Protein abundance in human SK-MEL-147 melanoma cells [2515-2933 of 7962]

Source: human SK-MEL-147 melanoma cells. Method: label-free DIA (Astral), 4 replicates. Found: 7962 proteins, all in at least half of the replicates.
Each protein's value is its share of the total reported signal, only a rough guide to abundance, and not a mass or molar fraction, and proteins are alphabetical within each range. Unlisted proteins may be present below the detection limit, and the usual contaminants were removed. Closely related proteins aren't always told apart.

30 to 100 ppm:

| gene | protein name |
| --- | --- |
| AAR2 | Protein AAR2 homolog |
| AARSD1 | Alanyl-tRNA editing protein Aarsd1 |
| ABHD11 | sn-1-specific diacylglycerol lipase ABHD11 |
| ACD | Adrenocortical dysplasia protein homolog |
| ACO1 | Cytoplasmic aconitate hydratase |
| ACOT2/ACOT1 | Acyl-coenzyme A thioesterase 2, mitochondrial |
| ACYP1 | Acylphosphatase-1 |
| ADGRL2 | Adhesion G protein-coupled receptor L2 |
| ADI1 | Acireductone dioxygenase |
| AFG2A | ATPase family gene 2 protein homolog A |
| AHCTF1 | Protein ELYS |
| AK6 | Adenylate kinase isoenzyme 6 |
| ALDH2 | Aldehyde dehydrogenase, mitochondrial |
| ALG5 | Dolichyl-phosphate beta-glucosyltransferase |
| ALG8 | Dolichyl pyrophosphate Glc1Man9GlcNAc2 alpha-1,3-glucosyltransferase |
| AMFR | E3 ubiquitin-protein ligase AMFR |
| ANKRD52 | Serine/threonine-protein phosphatase 6 regulatory ankyrin repeat subunit C |
| ARFIP1 | Arfaptin-1 |
| ARHGAP12 | Rho GTPase-activating protein 12 |
| ARHGAP17 | Rho GTPase-activating protein 17 |
| ARHGEF28 | Rho guanine nucleotide exchange factor 28 |
| ARHGEF7 | Rho guanine nucleotide exchange factor 7 |
| ARID1A | AT-rich interactive domain-containing protein 1A |
| ARIH1 | E3 ubiquitin-protein ligase ARIH1 |
| ARL8A | ADP-ribosylation factor-like protein 8A |
| ARMCX3 | Armadillo repeat-containing X-linked protein 3 |
| ATP1A2 | Sodium/potassium-transporting ATPase subunit alpha-2 |
| ATP5MK | ATP synthase F(0) complex subunit k, mitochondrial |
| ATP6AP1 | V-type proton ATPase subunit S1 |
| ATRX | Transcriptional regulator ATRX |
| AXL | Tyrosine-protein kinase receptor UFO |
| BABAM2 | BRISC and BRCA1-A complex member 2 |
| BDH2 | Dehydrogenase/reductase SDR family member 6 |
| BMI1 | Polycomb complex protein BMI-1 |
| BNIP1 | Vesicle transport protein SEC20 |
| BROX | BRO1 domain-containing protein BROX |
| C1D | Nuclear nucleic acid-binding protein C1D |
| C1orf174 | UPF0688 protein C1orf174 |
| CAMSAP1 | Calmodulin-regulated spectrin-associated protein 1 |
| CAMSAP2 | Calmodulin-regulated spectrin-associated protein 2 |
| CARS2 | Probable cysteine--tRNA ligase, mitochondrial |
| CBX6 | Chromobox protein homolog 6 |
| CC2D1B | Coiled-coil and C2 domain-containing protein 1B |
| CCDC137 | Coiled-coil domain-containing protein 137 |
| CCDC43 | Coiled-coil domain-containing protein 43 |
| CCN1 | CCN family member 1 |
| CCS | Copper chaperone for superoxide dismutase |
| CD74 | HLA class II histocompatibility antigen gamma chain |
| CD81 | CD81 antigen |
| CDC20 | Cell division cycle protein 20 homolog |
| CDC45 | Cell division control protein 45 homolog |
| CDIPT | CDP-diacylglycerol--inositol 3-phosphatidyltransferase |
| CDK2AP1/CDK2AP2 | Cyclin-dependent kinase 2-associated protein 1 |
| CDK7 | Cyclin-dependent kinase 7 |
| CENPB | Major centromere autoantigen B |
| CFAP36 | Cilia- and flagella-associated protein 36 |
| CHD1L | Chromodomain-helicase-DNA-binding protein 1-like |
| CISD1 | CDGSH iron-sulfur domain-containing protein 1 |
| CLK3 | Dual specificity protein kinase CLK3 |
| CLPTM1L | Lipid scramblase CLPTM1L |
| CLPX | ATP-dependent clpX-like chaperone, mitochondrial |
| CNRIP1 | CB1 cannabinoid receptor-interacting protein 1 |
| COG4 | Conserved oligomeric Golgi complex subunit 4 |
| COIL | Coilin |
| COX7A2 | Cytochrome c oxidase subunit 7A2, mitochondrial |
| COX7A2L | Cytochrome c oxidase subunit 7A2-like, mitochondrial |
| CREB1 | Cyclic AMP-responsive element-binding protein 1 |
| CRLF3 | Cytokine receptor-like factor 3 |
| CSNK1D/CSNK1E | Casein kinase I isoform delta |
| CTNNA2 | Catenin alpha-2 |
| CUL4B | Cullin-4B |
| CUTA | Protein CutA |
| CUTC | Copper homeostasis protein cutC homolog |
| CWC27 | Spliceosome-associated protein CWC27 homolog |
| CYB561D2 | Transmembrane reductase CYB561D2 |
| DCAF1 | DDB1- and CUL4-associated factor 1 |
| DCP1A | mRNA-decapping enzyme 1A |
| DCTN5 | Dynactin subunit 5 |
| DCUN1D1 | DCN1-like protein 1 |
| DCUN1D5 | DCN1-like protein 5 |
| DDAH1 | N(G),N(G)-dimethylarginine dimethylaminohydrolase 1 |
| DDAH2 | Putative hydrolase DDAH2 |
| DDB2 | DNA damage-binding protein 2 |
| DDX51 | ATP-dependent RNA helicase DDX51 |
| DHFR | Dihydrofolate reductase |
| DHODH | Dihydroorotate dehydrogenase (quinone), mitochondrial |
| DNAJB12 | DnaJ homolog subfamily B member 12 |
| DNAJC13 | DnaJ homolog subfamily C member 13 |
| DNAJC2 | DnaJ homolog subfamily C member 2 |
| DNAJC5 | DnaJ homolog subfamily C member 5 |
| ECI2 | Enoyl-CoA delta isomerase 2 |
| EIF1AD | Probable RNA-binding protein EIF1AD |
| EIF2AK4 | eIF-2-alpha kinase GCN2 |
| EIF2D | Eukaryotic translation initiation factor 2D |
| EIF4E2 | Eukaryotic translation initiation factor 4E type 2 |
| ELAVL3/ELAVL4/ELAVL2 | ELAV-like protein 3 |
| ELP3 | Elongator complex protein 3 |
| EMC1 | ER membrane protein complex subunit 1 |
| EMC4 | ER membrane protein complex subunit 4 |
| ENY2 | Transcription and mRNA export factor ENY2 |
| EPS15L1 | Epidermal growth factor receptor substrate 15-like 1 |
| ERAL1 | GTPase Era, mitochondrial |
| ERG28 | Ergosterol biosynthetic protein 28 homolog |
| ERI1 | 3'-5' exoribonuclease 1 |
| ETHE1 | Persulfide dioxygenase ETHE1, mitochondrial |
| ETNK1 | Ethanolamine kinase 1 |
| EXOC1 | Exocyst complex component 1 |
| EXOC4 | Exocyst complex component 4 |
| EXOSC5 | Exosome complex component RRP46 |
| FADS1 | Acyl-CoA (8-3)-desaturase |
| FAH | Fumarylacetoacetase |
| FCF1 | rRNA-processing protein FCF1 homolog |
| FHIP2A | FHF complex subunit HOOK interacting protein 2A |
| FLOT1 | Flotillin-1 |
| FOSL1 | Fos-related antigen 1 |
| GATAD2A | Transcriptional repressor p66-alpha |
| GBF1 | Golgi-specific brefeldin A-resistance guanine nucleotide exchange factor 1 |
| GCLM | Glutamate--cysteine ligase regulatory subunit |
| GMDS | GDP-mannose 4,6 dehydratase |
| GNL1 | Guanine nucleotide-binding protein-like 1 |
| GOLGA4 | Golgin subfamily A member 4 |
| GOSR1 | Golgi SNAP receptor complex member 1 |
| GOSR2 | Golgi SNAP receptor complex member 2 |
| GPAA1 | GPI-anchor transamidase component GPAA1 |
| GPAT3 | Glycerol-3-phosphate acyltransferase 3 |
| GPATCH11 | G patch domain-containing protein 11 |
| GPATCH8 | G patch domain-containing protein 8 |
| GPD1L | Glycerol-3-phosphate dehydrogenase 1-like protein |
| GPKOW | G-patch domain and KOW motifs-containing protein |
| GRIPAP1 | GRIP1-associated protein 1 |
| GSDMD | Gasdermin-D |
| GSK3B | Glycogen synthase kinase-3 beta |
| GTF3C5 | General transcription factor 3C polypeptide 5 |
| GTPBP3 | 5-taurinomethyluridine-[tRNA] synthase subunit GTPB3, mitochondrial |
| HAGH | Hydroxyacylglutathione hydrolase, mitochondrial |
| HARS2 | Histidine--tRNA ligase, mitochondrial |
| HAUS7 | HAUS augmin-like complex subunit 7 |
| HBS1L | HBS1-like protein |
| HDAC3 | Histone deacetylase 3 |
| HIBADH | 3-hydroxyisobutyrate dehydrogenase, mitochondrial |
| HMBS | Porphobilinogen deaminase |
| HMGA2 | High mobility group protein HMGI-C |
| HOOK3 | Protein Hook homolog 3 |
| HP1BP3 | Heterochromatin protein 1-binding protein 3 |
| HPF1 | Histone PARylation factor 1 |
| HSDL2 | Hydroxysteroid dehydrogenase-like protein 2 |
| HTATIP2 | Protein HTATIP2 |
| HTATSF1 | 17S U2 SnRNP complex component HTATSF1 |
| IDH2 | Isocitrate dehydrogenase [NADP], mitochondrial |
| IDH3B | Isocitrate dehydrogenase [NAD] subunit beta, mitochondrial |
| IGBP1 | Immunoglobulin-binding protein 1 |
| IGF2R | Cation-independent mannose-6-phosphate receptor |
| IKBIP | Inhibitor of nuclear factor kappa-B kinase-interacting protein |
| IKBKG | NF-kappa-B essential modulator |
| IMP3 | U3 small nucleolar ribonucleoprotein protein IMP3 |
| ITGA6 | Integrin alpha-6 |
| ITPR3 | Inositol 1,4,5-trisphosphate-gated calcium channel ITPR3 |
| ITSN1 | Intersectin-1 |
| JUN | Transcription factor Jun |
| KAT7 | Histone acetyltransferase KAT7 |
| KDM2A | Lysine-specific demethylase 2A |
| KGD4 | Alpha-ketoglutarate dehydrogenase component 4 |
| KHDRBS3 | KH domain-containing, RNA-binding, signal transduction-associated protein 3 |
| KIF23 | Kinesin-like protein KIF23 |
| KPNA6 | Importin subunit alpha-7 |
| KTI12 | Protein KTI12 homolog |
| KYAT3 | Kynurenine--oxoglutarate transaminase 3 |
| L3HYPDH | Trans-3-hydroxy-L-proline dehydratase |
| LAMB1 | Laminin subunit beta-1 |
| LAMC1 | Laminin subunit gamma-1 |
| LAMTOR3 | Ragulator complex protein LAMTOR3 |
| LARP7 | La-related protein 7 |
| LIN7C | Protein lin-7 homolog C |
| LMF2 | Lipase maturation factor 2 |
| LPCAT1 | Lysophosphatidylcholine acyltransferase 1 |
| LPCAT2 | Lysophosphatidylcholine acyltransferase 2 |
| LSS | Lanosterol synthase |
| LUC7L3 | Luc7-like protein 3 |
| LZIC | Protein LZIC |
| LZTFL1 | Leucine zipper transcription factor-like protein 1 |
| MAGEA1 | Melanoma-associated antigen 1 |
| MAP1S | Microtubule-associated protein 1S |
| MAP2K4 | Dual specificity mitogen-activated protein kinase kinase 4 |
| MAPK14 | Mitogen-activated protein kinase 14 |
| MAPK3 | Mitogen-activated protein kinase 3 |
| MARCHF5 | E3 ubiquitin-protein ligase MARCHF5 |
| MAVS | Mitochondrial antiviral-signaling protein |
| MAX | Protein max |
| MCUR1 | Mitochondrial calcium uniporter regulator 1 |
| ME1 | NADP-dependent malic enzyme |
| MEAK7 | MTOR-associated protein MEAK7 |
| METTL3 | N(6)-adenosine-methyltransferase catalytic subunit METTL3 |
| MKRN2 | E3 ubiquitin-protein ligase makorin-2 |
| MMTAG2 | Multiple myeloma tumor-associated protein 2 |
| MOB2 | MOB kinase activator 2 |
| MPHOSPH6 | M-phase phosphoprotein 6 |
| MRI1 | Methylthioribose-1-phosphate isomerase |
| MRPL13 | Large ribosomal subunit protein uL13m |
| MRPL2 | Large ribosomal subunit protein uL2m |
| MRPL20 | Large ribosomal subunit protein bL20m |
| MRPL30 | Large ribosomal subunit protein uL30m |
| MRPL4 | Large ribosomal subunit protein uL4m |
| MRPL54 | Large ribosomal subunit protein mL54 |
| MRPL55 | Large ribosomal subunit protein mL55 |
| MRPL58 | Large ribosomal subunit protein mL62 |
| MRPS12 | Small ribosomal subunit protein uS12m |
| MRPS15 | Small ribosomal subunit protein uS15m |
| MRPS17 | Small ribosomal subunit protein uS17m |
| MRPS21 | Small ribosomal subunit protein bS21m |
| MRPS5 | Small ribosomal subunit protein uS5m |
| MT-ND2 | NADH-ubiquinone oxidoreductase chain 2 |
| MTX1 | Metaxin-1 |
| MTX2 | Metaxin-2 |
| MYL6B | Myosin light chain 6B |
| N4BP1 | NEDD4-binding protein 1 |
| NAT14 | Probable N-acetyltransferase 14 |
| NCAM1 | Neural cell adhesion molecule 1 |
| NCAPG2 | Condensin-2 complex subunit G2 |
| NDC80 | Kinetochore protein NDC80 homolog |
| NDUFA9 | NADH dehydrogenase [ubiquinone] 1 alpha subcomplex subunit 9, mitochondrial |
| NDUFAF4 | NADH dehydrogenase [ubiquinone] 1 alpha subcomplex assembly factor 4 |
| NDUFB3 | NADH dehydrogenase [ubiquinone] 1 beta subcomplex subunit 3 |
| NDUFB5 | NADH dehydrogenase [ubiquinone] 1 beta subcomplex subunit 5, mitochondrial |
| NDUFS1 | NADH-ubiquinone oxidoreductase 75 kDa subunit, mitochondrial |
| NEFL | Neurofilament light polypeptide |
| NEK7 | Serine/threonine-protein kinase Nek7 |
| NEK9 | Serine/threonine-protein kinase Nek9 |
| NF2 | Merlin |
| NGFR | Tumor necrosis factor receptor superfamily member 16 |
| NIPSNAP2 | Protein NipSnap homolog 2 |
| NPM3 | Nucleoplasmin-3 |
| NRM | Nurim |
| NSRP1 | Nuclear speckle splicing regulatory protein 1 |
| NSUN2 | RNA cytosine C(5)-methyltransferase NSUN2 |
| NT5C2 | Cytosolic purine 5'-nucleotidase |
| NUF2 | Kinetochore protein Nuf2 |
| NUP160 | Nuclear pore complex protein Nup160 |
| NUP54 | Nucleoporin p54 |
| NUP85 | Nuclear pore complex protein Nup85 |
| OGFR | Opioid growth factor receptor |
| OR5K1/OR5K2 | Olfactory receptor 5K1 |
| ORC3 | Origin recognition complex subunit 3 |
| OSBPL9 | Oxysterol-binding protein-related protein 9 |
| P4HA1 | Prolyl 4-hydroxylase subunit alpha-1 |
| P4HA2 | Prolyl 4-hydroxylase subunit alpha-2 |
| PAIP2 | Polyadenylate-binding protein-interacting protein 2 |
| PAK1 | Serine/threonine-protein kinase PAK 1 |
| PAK4 | Serine/threonine-protein kinase PAK 4 |
| PAPOLA | Poly(A) polymerase alpha |
| PARN | Poly(A)-specific ribonuclease PARN |
| PAXX | Protein PAXX |
| PC | Pyruvate carboxylase, mitochondrial |
| PDCD2L | Programmed cell death protein 2-like |
| PDLIM3 | PDZ and LIM domain protein 3 |
| PDPR | Pyruvate dehydrogenase phosphatase regulatory subunit, mitochondrial |
| PDS5A | Sister chromatid cohesion protein PDS5 homolog A |
| PELO | Protein pelota homolog |
| PEX14 | Peroxisomal membrane protein PEX14 |
| PGK2 | Phosphoglycerate kinase 2 |
| PICALM | Phosphatidylinositol-binding clathrin assembly protein |
| PIGS | GPI-anchor transamidase component PIGS |
| PITRM1 | Presequence protease, mitochondrial |
| PLD1 | Phospholipase D1 |
| POLB | DNA polymerase beta |
| POLD2 | DNA polymerase delta subunit 2 |
| POLD3 | DNA polymerase delta subunit 3 |
| POLE4 | DNA polymerase epsilon subunit 4 |
| POLR1D | DNA-directed RNA polymerases I and III subunit RPAC2 |
| POLR1G | DNA-directed RNA polymerase I subunit RPA34 |
| POLR2G | DNA-directed RNA polymerase II subunit RPB7 |
| POR | NADPH--cytochrome P450 reductase |
| PPIG | Peptidyl-prolyl cis-trans isomerase G |
| PPOX | Protoporphyrinogen oxidase |
| PPP1R11 | E3 ubiquitin-protein ligase PPP1R11 |
| PPP1R13L | RelA-associated inhibitor |
| PPP2R1B | Serine/threonine-protein phosphatase 2A 65 kDa regulatory subunit A beta isoform |
| PPP2R5D | Serine/threonine-protein phosphatase 2A 56 kDa regulatory subunit delta isoform |
| PPP3R1 | Calcineurin subunit B type 1 |
| PPP4R3A | Serine/threonine-protein phosphatase 4 regulatory subunit 3A |
| PPP6R3 | Serine/threonine-protein phosphatase 6 regulatory subunit 3 |
| PRCP | Lysosomal Pro-X carboxypeptidase |
| PRKAA1 | 5'-AMP-activated protein kinase catalytic subunit alpha-1 |
| PRPF38A | Pre-mRNA-splicing factor 38A |
| PRRC2C | Protein PRRC2C |
| PRXL2A | Peroxiredoxin-like 2A |
| PSME4 | Proteasome activator complex subunit 4 |
| PTGR1 | Prostaglandin reductase 1 |
| PTPN12 | Tyrosine-protein phosphatase non-receptor type 12 |
| PYCR1 | Pyrroline-5-carboxylate reductase 1, mitochondrial |
| QSER1 | Glutamine and serine-rich protein 1 |
| RAB22A | Ras-related protein Rab-22A |
| RAB34 | Ras-related protein Rab-34 |
| RAB3GAP1 | Rab3 GTPase-activating protein catalytic subunit |
| RAB9A | Ras-related protein Rab-9A |
| RAC2 | Ras-related C3 botulinum toxin substrate 2 |
| RAD18 | E3 ubiquitin-protein ligase RAD18 |
| RAP2B | Ras-related protein Rap-2b |
| RASA1 | Ras GTPase-activating protein 1 |
| RBBP9 | Serine hydrolase RBBP9 |
| RBM15 | RNA-binding protein 15 |
| RBM42 | RNA-binding protein 42 |
| RBM6 | RNA-binding protein 6 |
| RBP1 | Retinol-binding protein 1 |
| RCL1 | RNA 3'-terminal phosphate cyclase-like protein |
| RCOR3 | REST corepressor 3 |
| RFC1 | Replication factor C subunit 1 |
| RFC4 | Replication factor C subunit 4 |
| RGS10 | Regulator of G-protein signaling 10 |
| RNASEH2B | Ribonuclease H2 subunit B |
| RND3 | Rho-related GTP-binding protein RhoE |
| RPIA | Ribose-5-phosphate isomerase |
| RRAGB/RRAGA | Ras-related GTP-binding protein B |
| RRAGC/RRAGD | Ras-related GTP-binding protein C |
| RRAS | Ras-related protein R-Ras |
| RRP15 | RRP15-like protein |
| RSF1 | Remodeling and spacing factor 1 |
| SAMHD1 | Deoxynucleoside triphosphate triphosphohydrolase SAMHD1 |
| SAP30BP | SAP30-binding protein |
| SCAMP1 | Secretory carrier-associated membrane protein 1 |
| SCARB2 | Lysosome membrane protein 2 |
| SCYL1 | N-terminal kinase-like protein |
| SCYL2 | SCY1-like protein 2 |
| SEC24B | Protein transport protein Sec24B |
| SEH1L | Nucleoporin SEH1 |
| SEL1L | Protein sel-1 homolog 1 |
| SEPTIN10 | Septin-10 |
| SEPTIN8 | Septin-8 |
| SERPINB1 | Leukocyte elastase inhibitor |
| SF3B5 | Splicing factor 3B subunit 5 |
| SHC1 | SHC-transforming protein 1 |
| SLAIN2 | SLAIN motif-containing protein 2 |
| SLC25A22 | Mitochondrial glutamate carrier 1 |
| SLC35A1 | CMP-sialic acid transporter |
| SLC35F6 | Solute carrier family 35 member F6 |
| SLC4A1AP | Kanadaptin |
| SLC4A7 | Sodium bicarbonate cotransporter 3 |
| SMURF1 | E3 ubiquitin-protein ligase SMURF1 |
| SNCA | Alpha-synuclein |
| SNTB2 | Beta-2-syntrophin |
| SOD2 | Superoxide dismutase [Mn], mitochondrial |
| SOX10 | Transcription factor SOX-10 |
| SPIN1 | Spindlin-1 |
| SPTY2D1 | Protein SPT2 homolog |
| SRBD1 | S1 RNA-binding domain-containing protein 1 |
| SRC | Proto-oncogene tyrosine-protein kinase Src |
| STAG2 | Cohesin subunit SA-2 |
| STARD13 | StAR-related lipid transfer protein 13 |
| STK10 | Serine/threonine-protein kinase 10 |
| STK39 | STE20/SPS1-related proline-alanine-rich protein kinase |
| STK4 | Serine/threonine-protein kinase 4 |
| STRN4 | Striatin-4 |
| STX12 | Syntaxin-12 |
| SYMPK | Symplekin |
| SYNGR2 | Synaptogyrin-2 |
| SYNPO | Synaptopodin |
| SYVN1 | E3 ubiquitin-protein ligase synoviolin |
| TACC2 | Transforming acidic coiled-coil-containing protein 2 |
| TAPBP | Tapasin |
| TBCC | Tubulin-specific chaperone C |
| TBCD | Tubulin-specific chaperone D |
| TCEAL3 | Transcription elongation factor A protein-like 3 |
| TELO2 | Telomere length regulation protein TEL2 homolog |
| TERF2 | Telomeric repeat-binding factor 2 |
| THAP12 | 52 kDa repressor of the inhibitor of the protein kinase |
| THOC2 | THO complex subunit 2 |
| THOC6 | THO complex subunit 6 |
| THUMPD1 | THUMP domain-containing protein 1 |
| THUMPD3 | tRNA (guanine(6)-N(2))-methyltransferase THUMP3 |
| TIPIN | TIMELESS-interacting protein |
| TM7SF2 | Delta(14)-sterol reductase TM7SF2 |
| TMEM126A | Transmembrane protein 126A |
| TMEM87A | Transmembrane protein 87A |
| TOR1A | Torsin-1A |
| TOR1B | Torsin-1B |
| TPM2 | Tropomyosin beta chain |
| TRIM58 | E3 ubiquitin-protein ligase TRIM58 |
| TRIO | Triple functional domain protein |
| TRNT1 | CCA tRNA nucleotidyltransferase 1, mitochondrial |
| TRUB1 | Pseudouridylate synthase TRUB1 |
| TSR2 | Pre-rRNA-processing protein TSR2 homolog |
| TTC27 | Tetratricopeptide repeat protein 27 |
| TUBGCP2 | Gamma-tubulin complex component 2 |
| TXLNG | Gamma-taxilin |
| TXNRD2 | Thioredoxin reductase 2, mitochondrial |
| UACA | Uveal autoantigen with coiled-coil domains and ankyrin repeats |
| UAP1L1 | UDP-N-acetylhexosamine pyrophosphorylase-like protein 1 |
| UBE2L6 | Ubiquitin/ISG15-conjugating enzyme E2 L6 |
| UBE2O | (E3-independent) E2 ubiquitin-conjugating enzyme |
| UBE2Q1 | Ubiquitin-conjugating enzyme E2 Q1 |
| UBE2R2 | Ubiquitin-conjugating enzyme E2 R2 |
| UBE3A | Ubiquitin-protein ligase E3A |
| UBE4A | Ubiquitin conjugation factor E4 A |
| UBQLN2 | Ubiquilin-2 |
| UBXN7 | UBX domain-containing protein 7 |
| UFL1 | E3 UFM1-protein ligase 1 |
| UNG | Uracil-DNA glycosylase |
| URI1 | Unconventional prefoldin RPB5 interactor 1 |
| USP11 | Ubiquitin carboxyl-terminal hydrolase 11 |
| UTP14A | U3 small nucleolar RNA-associated protein 14 homolog A |
| VAT1L | Synaptic vesicle membrane protein VAT-1 homolog-like |
| VWA8 | von Willebrand factor A domain-containing protein 8 |
| WASF2 | Actin-binding protein WASF2 |
| WASHC5 | WASH complex subunit 5 |
| WDR75 | WD repeat-containing protein 75 |
| WIZ | Protein Wiz |
| WLS | Protein wntless homolog |
| WNK1 | Serine/threonine-protein kinase WNK1 |
| YARS2 | Tyrosine--tRNA ligase, mitochondrial |
| YEATS2 | YEATS domain-containing protein 2 |
| YLPM1 | YLP motif-containing protein 1 |
| YTHDF1 | YTH domain-containing family protein 1 |
| ZBTB11 | Zinc finger and BTB domain-containing protein 11 |
| ZC3H7A | Zinc finger CCCH domain-containing protein 7A |
| ZC3HAV1L | Zinc finger CCCH-type antiviral protein 1-like |
| ZNF330 | Zinc finger protein 330 |
| ZNF593 | Zinc finger protein 593 |
| ZNF638 | Zinc finger protein 638 |
| ZNHIT6 | Box C/D snoRNA protein 1 |
| ZRSR2 | U2 small nuclear ribonucleoprotein auxiliary factor 35 kDa subunit-related protein 2 |